# NCU00210 (Nuclear cap-binding protein subunit 2), Neurospora crassa

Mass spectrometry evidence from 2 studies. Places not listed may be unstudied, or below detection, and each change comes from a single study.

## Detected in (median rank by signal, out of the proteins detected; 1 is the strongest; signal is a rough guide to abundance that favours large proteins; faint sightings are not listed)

conidia  rank 1500 of 3600 (1 study)
mycelium  rank 1900 of 3600 (1 study)
cultured cells  rank 2400 of 3600 (1 study)